# Rnf220 E3 ubiquitin-protein ligase Rnf220 in Mus musculus [Q6PDX6]

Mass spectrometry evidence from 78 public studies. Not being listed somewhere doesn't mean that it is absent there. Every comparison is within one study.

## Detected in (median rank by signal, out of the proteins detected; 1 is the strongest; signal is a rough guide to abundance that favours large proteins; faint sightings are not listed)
late 1-cell embryo | #890 of 5200 (2 studies, 760 to 1000)
MII oocytes | #980 of 5200 (3 studies, 850 to 1500)
late 2-cell embryo | #1100 of 5200 (2 studies, 1000 to 1100)
morula | #1600 of 4300 (2 studies, 1300 to 1900)
oocytes | #1700 of 3600 (3 studies, 550 to 1800)
full-grown oocytes | #1400 of 2200 (1 study)
forebrain excitatory neurons | #2200 of 4700 (1 study)
round spermatids | #2800 of 6100 (2 studies, 2300 to 3300)
γδT17 cells | #2800 of 6100 (1 study)
midbrain | #2600 of 5100 (1 study)
pluripotent stem cells | #3100 of 7000 (1 study)
retina | #3000 of 6100 (3 studies, 2900 to 3900)
embryonic cerebral cortex | #3000 of 6200 (2 studies, 2800 to 3200)
blastocyst | #2800 of 5200 (2 studies)
cerebral cortex | #3200 of 6500 (2 studies, 3200 to 3300)
testis | #3800 of 7800 (4 studies, 3400 to 6400)
microglia | #3600 of 6700 (4 studies, 3100 to 4600)
heart | #3100 of 4800 (1 study)
spermatocytes | #3700 of 7000 (1 study)
embryonic stem cells | #3400 of 5900 (12 studies, middle half 3200 to 4100)
glomerulus | #3700 of 6200 (2 studies, 3200 to 4200)
CD8 T cells | #4000 of 7300 (2 studies, 3800 to 4300)
neuroblastoma tumor | #4400 of 8200 (2 studies, 2600 to 6300)
astrocytes | #3800 of 6200 (1 study)
somites | #4200 of 7500 (1 study)
kidney glomerulus | #4700 of 8800 (1 study)
anterior presomitic mesoderm | #4300 of 7500 (1 study)
neural retina | #3700 of 5300 (1 study)
posterior presomitic mesoderm | #4400 of 7400 (1 study)
blood progenitor cells | #4600 of 8300 (1 study)
cortical neurons | #4500 of 7700 (2 studies, 4300 to 4800)
activated B cells | #4600 of 7800 (2 studies, 4600 to 4700)
brain | #5100 of 8900 (4 studies, 4700 to 6800)
cerebellum | #4600 of 7000 (2 studies, 4300 to 4800)
immortalized bone marrow-derived macrophages | #4400 of 6300 (1 study)
lymph node T cells | #4700 of 7000 (1 study)
spermatogonia | #4800 of 7300 (1 study)
thymus | #5100 of 8000 (1 study)
ovary | #5200 of 7900 (1 study)
thalamus | #5500 of 8800 (1 study)
T cells | #5200 of 7400 (1 study)
lung | #6300 of 9700 (1 study)
glomeruli | #6300 of 9700 (1 study)

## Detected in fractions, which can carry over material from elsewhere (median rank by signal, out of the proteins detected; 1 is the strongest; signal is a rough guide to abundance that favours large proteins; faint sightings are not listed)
embryonic stem cells, chromatin | #2000 of 7900 (1 study)

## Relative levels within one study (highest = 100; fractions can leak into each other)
MII oocytes 100, late 1-cell embryo 90, late 2-cell embryo 84, 4-cell embryo 67, down to blastocyst 28
microglia 100, BV-2 cells 16
fractions of neural stem cells: cytosol 100, whole 59, nucleus 33

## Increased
primary B cells from mouse lymph nodes; activated vs naive: 2.9-fold (n=3)
CD19+ B cells sorted from lymph nodes of adult C57BL/6 mice; LPS and IL-4 (24 h) vs naive: 1.7-fold (n=3)
B cells purified from lymph nodes of adult C57BL/6 mice; anti-CD40 (40 h) vs naive: 2-fold (n=3)
mouse embryonic stem cell-derived gastruloids; 96 h vs 0 h: 1.5-fold (n=3)
mouse MH22a hepatoma cells; tirapazamine-resistant subline (kept in 5 µM tirapazamine) vs parental line: 1.3-fold (n=3)
oocytes isolated from mouse ovaries; postnatal day 5 vs day 2: 4.4-fold (n=6)
sorted male germ cells from mouse testis; round spermatids vs late diplotene spermatocytes: 3.2-fold (n=3)

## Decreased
cytoplasmic fraction of bone marrow cells from INR leukemic mice co-cultured with bone marrow endothelial cells; Compound 27 Elovl1 inhibitor (5 days) vs vehicle: 1.5-fold (n=3)
primary CD4+ T cells from mice transduced with an empty vector; CD3/CD28 activation for 24 h vs non-stimulated, empty vector: 1.6-fold (n=4)
primary CD4+ T cells from mice transduced with an empty vector; CD3/CD28 activation for 48 h vs non-stimulated, empty vector: 1.6-fold (n=4)
EpCAM+ colonic epithelial cells sorted from distal colon of C57BL/6 mice; C. rodentium-attached vs non-attached cells, wild-type infection at 6 dpi: 1.5-fold (n=3)
heart tissue of mice; heterozygous Chchd10 mutant knock-in vs wild type: 1.7-fold (n=4)
sorted male germ cells from mouse testis; zygotene vs leptotene spermatocytes: 1.7-fold (n=3)
testes of adult mice; Mov10l1 conditional knockout vs littermate control: 4.2-fold (n=5)

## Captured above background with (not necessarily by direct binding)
anti-GFP pull-downs from nuclear extracts of mouse E14 embryonic stem cells; Mta2-GFP pull-down vs untagged control pull-down, both after Mbd3 deletion: quantified only in Mta2 bait Mbd3 deleted (n=3, technical repeats)

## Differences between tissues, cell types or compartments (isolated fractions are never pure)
mouse neural stem cells; nucleus vs whole cell input: 1.8-fold lower (n=4)
mouse neural stem cells; nucleus vs cytosol: 2.9-fold lower (n=4)